# Mus musculus Protein FAM163B (Fam163b)

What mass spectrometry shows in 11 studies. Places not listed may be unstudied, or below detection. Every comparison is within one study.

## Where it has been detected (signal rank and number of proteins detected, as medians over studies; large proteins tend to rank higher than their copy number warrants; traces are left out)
- dentate gyrus  #750 of 4700 (1 study)
- hippocampus  #3100 of 5700 (4 studies, 2300 to 4100)
- cerebral cortex  #5200 of 8600 (1 study)

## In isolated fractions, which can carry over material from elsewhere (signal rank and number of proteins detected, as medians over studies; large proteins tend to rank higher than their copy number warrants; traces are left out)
- hippocampus, synaptosomes  #1400 of 5000 (1 study)

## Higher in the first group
- brain of C57BL/6J mice | 4 weeks vs 1 week of age | 3.3× (n=9)

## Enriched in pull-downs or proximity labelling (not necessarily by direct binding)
- biotinylated proteins captured from hippocampal CA1 pyramidal neurons of mice | PSD95 intrabody-TurboID vs control TurboID, AppNL-G-F mice, 1 month | quantified only in APP 1m PSD95 (n=4)
- biotinylated proteins captured from hippocampal CA1 pyramidal neurons of mice | PSD95 intrabody-TurboID vs control TurboID, AppNL-G-F mice, 6 months | 7.9× (n=4)
- biotinylated proteins captured from hippocampal CA1 pyramidal neurons of mice | PSD95 intrabody-TurboID vs control TurboID | 34× (n=4)
- anti-FLAG pull-downs from hippocampus of P150 mice | PSD95-FLAG pull-down vs no-FLAG control | quantified only in P150 hippocampus WT (n=3)

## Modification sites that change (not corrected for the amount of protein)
- S128 phosphorylation (Q8BUM6): cultured hippocampal neurons from mouse embryos (DIV21) | high KCl (56 mM, 5 min) vs low KCl (5.6 mM, 5 min) | 1.6× lower (n=4)